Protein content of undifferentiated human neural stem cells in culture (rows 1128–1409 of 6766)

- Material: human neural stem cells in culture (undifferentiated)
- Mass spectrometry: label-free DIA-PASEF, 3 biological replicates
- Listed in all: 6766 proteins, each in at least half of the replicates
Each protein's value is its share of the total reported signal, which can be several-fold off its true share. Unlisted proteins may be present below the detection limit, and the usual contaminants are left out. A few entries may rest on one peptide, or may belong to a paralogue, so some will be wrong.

Gene	Accession	Description	Amount (ppm)
WARS1	P23381	Tryptophan--tRNA ligase, cytoplasmic	140
CA2	P00918	Carbonic anhydrase 2	140
DNAJA2	O60884	DnaJ homolog subfamily A member 2	140
NUP210	Q8TEM1	Nuclear pore membrane glycoprotein 210	140
NUCB2	P80303	Nucleobindin-2	140
CAT	P04040	Catalase	140
PRPF40A	O75400	Pre-mRNA-processing factor 40 homolog A	140
MGST2	Q99735	Microsomal glutathione S-transferase 2	140
NCBP2	P52298	Nuclear cap-binding protein subunit 2	140
MAD2L1	Q13257	Mitotic spindle assembly checkpoint protein MAD2A	140
SRPRA	P08240	Signal recognition particle receptor subunit alpha	140
RAB10	P61026	Ras-related protein Rab-10	140
SH3BP4	Q9P0V3	SH3 domain-binding protein 4	140
PRKAR1A	P10644	cAMP-dependent protein kinase type I-alpha regulatory subunit	140
SAMM50	Q9Y512	Sorting and assembly machinery component 50 homolog	140
GSN	P06396	Gelsolin	140
NANS	Q9NR45	N-acetylneuraminate-9-phosphate synthase	140
AKR1B1	P15121	Aldo-keto reductase family 1 member B1	140
U2SURP	O15042	U2 snRNP-associated SURP motif-containing protein	140
NNT	Q13423	NAD(P) transhydrogenase, mitochondrial	140
RHOT2	Q8IXI1	Mitochondrial Rho GTPase 2	140
NLN	Q9BYT8	Neurolysin, mitochondrial	140
MRPS18A	Q9NVS2	Large ribosomal subunit protein mL66	140
VTA1	Q9NP79	Vacuolar protein sorting-associated protein VTA1 homolog	140
DNAJC3	Q13217	DnaJ homolog subfamily C member 3	140
MYO1B	O43795	Unconventional myosin-Ib	140
KDM1A	O60341	Lysine-specific histone demethylase 1A	140
EXOSC3	Q9NQT5	Exosome complex component RRP40	140
PSME2	Q9UL46	Proteasome activator complex subunit 2	140
ERLIN2	O94905	Erlin-2	140
OAT	P04181	Ornithine aminotransferase, mitochondrial	140
UCHL5	Q9Y5K5	Ubiquitin carboxyl-terminal hydrolase isozyme L5	140
CTBP2	P56545	C-terminal-binding protein 2	140
COLGALT1	Q8NBJ5	Procollagen galactosyltransferase 1	140
HOXB9	P17482	Homeobox protein Hox-B9	140
BZW2	Q9Y6E2	eIF5-mimic protein 1	140
USP9X	Q93008	Ubiquitin carboxyl-terminal hydrolase 9X	130
GPX8	Q8TED1	Probable glutathione peroxidase 8	130
UFD1	Q92890	Ubiquitin recognition factor in ER-associated degradation protein 1	130
IPO4	Q8TEX9	Importin-4	130
PLPBP	O94903	Pyridoxal phosphate homeostasis protein	130
RBM10	P98175	RNA-binding protein 10	130
LETM1	O95202	Mitochondrial proton/calcium exchanger protein	130
BLVRA	P53004	Biliverdin reductase A	130
TUBA4A	P68366	Tubulin alpha-4A chain	130
GSS	P48637	Glutathione synthetase	130
TFAM	Q00059	Transcription factor A, mitochondrial	130
SPCS3	P61009	Signal peptidase complex subunit 3	130
CBS	P35520	Cystathionine beta-synthase	130
DAZAP1	Q96EP5	DAZ-associated protein 1	130
RBM17	Q96I25	Splicing factor 45	130
CYFIP2	Q96F07	Cytoplasmic FMR1-interacting protein 2	130
ACSS2	Q9NR19	Acetyl-coenzyme A synthetase, cytoplasmic	130
PRPS1	P60891	Ribose-phosphate pyrophosphokinase 1	130
ZFPL1	O95159	Zinc finger protein-like 1	130
ATP1B3	P54709	Sodium/potassium-transporting ATPase subunit beta-3	130
OGT	O15294	UDP-N-acetylglucosamine--peptide N-acetylglucosaminyltransferase 110 kDa subunit	130
PTBP2	Q9UKA9	Polypyrimidine tract-binding protein 2	130
STX7	O15400	Syntaxin-7	130
SF3B4	Q15427	Splicing factor 3B subunit 4	130
DPM1	O60762	Dolichol-phosphate mannosyltransferase subunit 1	130
PSME3	P61289	Proteasome activator complex subunit 3	130
GSR	P00390	Glutathione reductase, mitochondrial	130
PTPN1	P18031	Tyrosine-protein phosphatase non-receptor type 1	130
SNRPB2	P08579	U2 small nuclear ribonucleoprotein B''	130
UPF1	Q92900	Regulator of nonsense transcripts 1	130
DNAJB1	P25685	DnaJ homolog subfamily B member 1	130
CRB2	Q5IJ48	Protein crumbs homolog 2	130
ETFA	P13804	Electron transfer flavoprotein subunit alpha, mitochondrial	130
DPP3	Q9NY33	Dipeptidyl peptidase 3	130
RPL35	P42766	Large ribosomal subunit protein uL29	130
NAA50	Q9GZZ1	N-alpha-acetyltransferase 50	130
PCNP	Q8WW12	PEST proteolytic signal-containing nuclear protein	130
EIF5B	O60841	Eukaryotic translation initiation factor 5B	130
NDUFS1	P28331	NADH-ubiquinone oxidoreductase 75 kDa subunit, mitochondrial	130
FLOT1	O75955	Flotillin-1	130
VBP1	P61758	Prefoldin subunit 3	130
MSH2	P43246	DNA mismatch repair protein Msh2	130
CSNK2A1	P68400	Casein kinase II subunit alpha	130
SMU1	Q2TAY7	WD40 repeat-containing protein SMU1	130
ETHE1	O95571	Persulfide dioxygenase ETHE1, mitochondrial	130
S100A11	P31949	Protein S100-A11	130
POLR2E	P19388	DNA-directed RNA polymerases I, II, and III subunit RPABC1	130
CSNK2B	P67870	Casein kinase II subunit beta	130
GPX4	P36969	Phospholipid hydroperoxide glutathione peroxidase GPX4	130
ATP6V1H	Q9UI12	V-type proton ATPase subunit H	130
P4HA1	P13674	Prolyl 4-hydroxylase subunit alpha-1	130
WDR77	Q9BQA1	Methylosome protein WDR77	130
CRYZ	Q08257	Quinone oxidoreductase	130
ASAH1	Q13510	Acid ceramidase	130
SDHA	P31040	Succinate dehydrogenase [ubiquinone] flavoprotein subunit, mitochondrial	130
PTMA	P06454	Prothymosin alpha	130
KPNA6	O60684	Importin subunit alpha-7	130
DPF2	Q92785	Zinc finger protein ubi-d4	130
VPS4A	Q9UN37	Vacuolar protein sorting-associated protein 4A	130
USO1	O60763	General vesicular transport factor p115	130
NUBP2	Q9Y5Y2	Cytosolic Fe-S cluster assembly factor NUBP2	130
LSM12	Q3MHD2	Protein LSM12	130
MAVS	Q7Z434	Mitochondrial antiviral-signaling protein	130
ASNS	P08243	Asparagine synthetase [glutamine-hydrolyzing]	130
GLUL	P15104	Glutamine synthetase	130
LRRC40	Q9H9A6	Leucine-rich repeat-containing protein 40	130
IGF2R	P11717	Cation-independent mannose-6-phosphate receptor	130
NRM	Q8IXM6	Nurim	130
AARS1	P49588	Alanine--tRNA ligase, cytoplasmic	130
CNP	P09543	2',3'-cyclic-nucleotide 3'-phosphodiesterase	130
RPS24	P62847	Small ribosomal subunit protein eS24	130
TMX3	Q96JJ7	Protein disulfide-isomerase TMX3	130
PSPH	P78330	Phosphoserine phosphatase	130
ACP2	P11117	Lysosomal acid phosphatase	130
PHF5A	Q7RTV0	PHD finger-like domain-containing protein 5A	120
AKAP12	Q02952	A-kinase anchor protein 12	120
TXLNA	P40222	Alpha-taxilin	120
ECH1	Q13011	Delta(3,5)-Delta(2,4)-dienoyl-CoA isomerase, mitochondrial	120
PPID	Q08752	Peptidyl-prolyl cis-trans isomerase D	120
TRIR	Q9BQ61	Telomerase RNA component interacting RNase	120
RSL1D1	O76021	Ribosomal L1 domain-containing protein 1	120
MAGT1	Q9H0U3	Dolichyl-diphosphooligosaccharide--protein glycosyltransferase subunit MAGT1	120
PBDC1	Q9BVG4	Protein PBDC1	120
ALDH1B1	P30837	Aldehyde dehydrogenase X, mitochondrial	120
SLC35A4	L0R6Q1	SLC35A4 upstream open reading frame protein	120
RALB	P11234	Ras-related protein Ral-B	120
DR1	Q01658	Protein Dr1	120
ELAVL3	Q14576	ELAV-like protein 3	120
RAB34	Q9BZG1	Ras-related protein Rab-34	120
NDUFV1	P49821	NADH dehydrogenase [ubiquinone] flavoprotein 1, mitochondrial	120
PRPF38A	Q8NAV1	Pre-mRNA-splicing factor 38A	120
SCARB2	Q14108	Lysosome membrane protein 2	120
PALM2AKAP2	Q9Y2D5	PALM2-AKAP2 fusion protein	120
NAMPT	P43490	Nicotinamide phosphoribosyltransferase	120
RABL6	Q3YEC7	Rab-like protein 6	120
SNRPC	P09234	U1 small nuclear ribonucleoprotein C	120
PSMA2	P25787	Proteasome subunit alpha type-2	120
SMARCD1	Q96GM5	SWI/SNF-related matrix-associated actin-dependent regulator of chromatin subfamily D member 1	120
TPD52L2	O43399	Tumor protein D54	120
SEC13	P55735	Protein SEC13 homolog	120
CCAR1	Q8IX12	Cell division cycle and apoptosis regulator protein 1	120
SNW1	Q13573	SNW domain-containing protein 1	120
VAT1L	Q9HCJ6	Synaptic vesicle membrane protein VAT-1 homolog-like	120
ELOVL5	Q9NYP7	Very long chain fatty acid elongase 5	120
TSFM	P43897	Elongation factor Ts, mitochondrial	120
CELF2	O95319	CUGBP Elav-like family member 2	120
SF3B6	Q9Y3B4	Splicing factor 3B subunit 6	120
ITPA	Q9BY32	Inosine triphosphate pyrophosphatase	120
PPP1R12A	O14974	Protein phosphatase 1 regulatory subunit 12A	120
KHDRBS3	O75525	KH domain-containing, RNA-binding, signal transduction-associated protein 3	120
PRDX4	Q13162	Peroxiredoxin-4	120
DDX47	Q9H0S4	Probable ATP-dependent RNA helicase DDX47	120
GOT1	P17174	Aspartate aminotransferase, cytoplasmic	120
AAAS	Q9NRG9	Aladin	120
MOB1B/MOB1A	Q7L9L4	MOB kinase activator 1B	120
RO60	P10155	RNA-binding protein RO60	120
TP53BP1	Q12888	TP53-binding protein 1	120
GTF3C5	Q9Y5Q8	General transcription factor 3C polypeptide 5	120
LSM2	Q9Y333	U6 snRNA-associated Sm-like protein LSm2	120
PSMD12	O00232	26S proteasome non-ATPase regulatory subunit 12	120
ENO2	P09104	Gamma-enolase	120
ERG28	Q9UKR5	Ergosterol biosynthetic protein 28 homolog	120
CRTAP	O75718	Cartilage-associated protein	120
RUFY3	Q7L099	Protein RUFY3	120
CTTN	Q14247	Src substrate cortactin	120
TPP2	P29144	Tripeptidyl-peptidase 2	120
GATAD2A	Q86YP4	Transcriptional repressor p66-alpha	120
TMED5	Q9Y3A6	Transmembrane emp24 domain-containing protein 5	120
AGK	Q53H12	Acylglycerol kinase, mitochondrial	120
ABCD3	P28288	ATP-binding cassette sub-family D member 3	120
PSMB3	P49720	Proteasome subunit beta type-3	120
SLC2A3	P11169	Solute carrier family 2, facilitated glucose transporter member 3	120
DHFR	P00374	Dihydrofolate reductase	120
CDK11B	P21127	Cyclin-dependent kinase 11B	120
WDR5	P61964	WD repeat-containing protein 5	120
LARP1	Q6PKG0	La-related protein 1	120
FKBP9	O95302	Peptidyl-prolyl cis-trans isomerase FKBP9	120
PLOD3	O60568	Multifunctional procollagen lysine hydroxylase and glycosyltransferase LH3	120
ARL5B	Q96KC2	ADP-ribosylation factor-like protein 5B	120
DHRS7	Q9Y394	Dehydrogenase/reductase SDR family member 7	120
HIP1	O00291	Huntingtin-interacting protein 1	120
GRHPR	Q9UBQ7	Glyoxylate reductase/hydroxypyruvate reductase	120
CHORDC1	Q9UHD1	Cysteine and histidine-rich domain-containing protein 1	120
ENY2	Q9NPA8	Transcription and mRNA export factor ENY2	120
NTPCR	Q9BSD7	Cancer-related nucleoside-triphosphatase	120
GRB2	P62993	Growth factor receptor-bound protein 2	120
USP7	Q93009	Ubiquitin carboxyl-terminal hydrolase 7	120
NOMO1	Q15155	BOS complex subunit NOMO1	120
ZMPSTE24	O75844	CAAX prenyl protease 1 homolog	120
EXOSC2	Q13868	Exosome complex component RRP4	120
UBFD1	O14562	Ubiquitin domain-containing protein UBFD1	120
FDXR	P22570	NADPH:adrenodoxin oxidoreductase, mitochondrial	120
CSTF2	P33240	Cleavage stimulation factor subunit 2	120
NUP205	Q92621	Nuclear pore complex protein Nup205	120
TMEM33	P57088	Transmembrane protein 33	120
RAB1A	P62820	Ras-related protein Rab-1A	120
PPP1R7	Q15435	Protein phosphatase 1 regulatory subunit 7	120
GDAP1	Q8TB36	Ganglioside-induced differentiation-associated protein 1	120
GLS	O94925	Glutaminase kidney isoform, mitochondrial	110
PGAM5	Q96HS1	Serine/threonine-protein phosphatase PGAM5, mitochondrial	110
SRPRB	Q9Y5M8	Signal recognition particle receptor subunit beta	110
SSR3	Q9UNL2	Translocon-associated protein subunit gamma	110
NDUFB3	O43676	NADH dehydrogenase [ubiquinone] 1 beta subcomplex subunit 3	110
HP1BP3	Q5SSJ5	Heterochromatin protein 1-binding protein 3	110
GAR1	Q9NY12	H/ACA ribonucleoprotein complex subunit 1	110
MMUT	P22033	Methylmalonyl-CoA mutase, mitochondrial	110
GLDC	P23378	Glycine dehydrogenase (decarboxylating), mitochondrial	110
PDCD6	O75340	Programmed cell death protein 6	110
LONP1	P36776	Lon protease homolog, mitochondrial	110
RHEB	Q15382	GTP-binding protein Rheb	110
NMT1	P30419	Glycylpeptide N-tetradecanoyltransferase 1	110
CMPK1	P30085	UMP-CMP kinase	110
HK2	P52789	Hexokinase-2	110
PPP2R5D	Q14738	Serine/threonine-protein phosphatase 2A 56 kDa regulatory subunit delta isoform	110
RFC2	P35250	Replication factor C subunit 2	110
TTC1	Q99614	Tetratricopeptide repeat protein 1	110
RPRD1B	Q9NQG5	Regulation of nuclear pre-mRNA domain-containing protein 1B	110
PIN1	Q13526	Peptidyl-prolyl cis-trans isomerase NIMA-interacting 1	110
SEPHS1	P49903	Selenide, water dikinase 1	110
DCTN1	Q14203	Dynactin subunit 1	110
KPNA3	O00505	Importin subunit alpha-4	110
HSPB1	P04792	Heat shock protein beta-1	110
CREB1	P16220	Cyclic AMP-responsive element-binding protein 1	110
SRSF5	Q13243	Serine/arginine-rich splicing factor 5	110
SART3	Q15020	Spliceosome associated factor 3, U4/U6 recycling protein	110
MT-ND1	P03886	NADH-ubiquinone oxidoreductase chain 1	110
NPC2	P61916	NPC intracellular cholesterol transporter 2	110
S100A13	Q99584	Protein S100-A13	110
RHOC	P08134	Rho-related GTP-binding protein RhoC	110
NUP107	P57740	Nuclear pore complex protein Nup107	110
GTF2F2	P13984	General transcription factor IIF subunit 2	110
SEC61G	P60059	Protein transport protein Sec61 subunit gamma	110
ACOT13	Q9NPJ3	Acyl-coenzyme A thioesterase 13	110
DCXR	Q7Z4W1	L-xylulose reductase	110
AARSD1	Q9BTE6	Alanyl-tRNA editing protein Aarsd1	110
RBM22	Q9NW64	Pre-mRNA-splicing factor RBM22	110
AASS	Q9UDR5	Alpha-aminoadipic semialdehyde synthase, mitochondrial	110
MKI67	P46013	Proliferation marker protein Ki-67	110
HM13	Q8TCT9	Signal peptide peptidase	110
AQR	O60306	RNA helicase aquarius	110
DNAJC7	Q99615	DnaJ homolog subfamily C member 7	110
RRP1	P56182	Ribosomal RNA processing protein 1 homolog A	110
SLAIN2	Q9P270	SLAIN motif-containing protein 2	110
CDC73	Q6P1J9	Parafibromin	110
SF3A2	Q15428	Splicing factor 3A subunit 2	110
GALNT2	Q10471	Polypeptide N-acetylgalactosaminyltransferase 2	110
TECR	Q9NZ01	Very-long-chain enoyl-CoA reductase	110
TRMT10C	Q7L0Y3	tRNA methyltransferase 10 homolog C	110
FLOT2	Q14254	Flotillin-2	110
PNN	Q9H307	Pinin	110
UBL5	Q9BZL1	Ubiquitin-like protein 5	110
EPB41L2	O43491	Band 4.1-like protein 2	110
LZTFL1	Q9NQ48	Leucine zipper transcription factor-like protein 1	110
TICAM2	Q86XR7	TIR domain-containing adapter molecule 2	110
HSDL1	Q3SXM5	Inactive hydroxysteroid dehydrogenase-like protein 1	110
DCTN3	O75935	Dynactin subunit 3	110
S100A10	P60903	Protein S100-A10	110
PCMT1	P22061	Protein-L-isoaspartate(D-aspartate) O-methyltransferase	110
BDNF	P23560	Neurotrophic factor BDNF precursor form	110
MRPS22	P82650	Small ribosomal subunit protein mS22	110
MRPS6	P82932	Small ribosomal subunit protein bS6m	110
PREB	Q9HCU5	Guanine nucleotide-exchange factor SEC12	110
FAHD1	Q6P587	Oxaloacetate tautomerase FAHD1, mitochondrial	110
CASP3	P42574	Caspase-3	110
CTNND1	O60716	Catenin delta-1	110
NDUFA2	O43678	NADH dehydrogenase [ubiquinone] 1 alpha subcomplex subunit 2	110
NUCB1	Q02818	Nucleobindin-1	110
SUMF2	Q8NBJ7	Inactive C-alpha-formylglycine-generating enzyme 2	110
MYADM	Q96S97	Myeloid-associated differentiation marker	110
XXYLT1	Q8NBI6	Xyloside xylosyltransferase 1	110
NUP88	Q99567	Nuclear pore complex protein Nup88	110
VASP	P50552	Vasodilator-stimulated phosphoprotein	110
GFM1	Q96RP9	Elongation factor G, mitochondrial	110
CORO1B	Q9BR76	Coronin-1B	110
UFC1	Q9Y3C8	Ubiquitin-fold modifier-conjugating enzyme 1	110
EXOSC9	Q06265	Exosome complex component RRP45	110
EXOSC6	Q5RKV6	Exosome complex component MTR3	110
EMC1	Q8N766	ER membrane protein complex subunit 1	110
CNPY3	Q9BT09	Protein canopy homolog 3	110
FARSB	Q9NSD9	Phenylalanine--tRNA ligase beta subunit	100
NDUFS7	O75251	NADH dehydrogenase [ubiquinone] iron-sulfur protein 7, mitochondrial	100
ASPH	Q12797	Aspartyl/asparaginyl beta-hydroxylase	100
NRAS	P01111	GTPase NRas	100
SRP68	Q9UHB9	Signal recognition particle subunit SRP68	100
PPP2CA	P67775	Serine/threonine-protein phosphatase 2A catalytic subunit alpha isoform	100
ELOC	Q15369	Elongin-C	100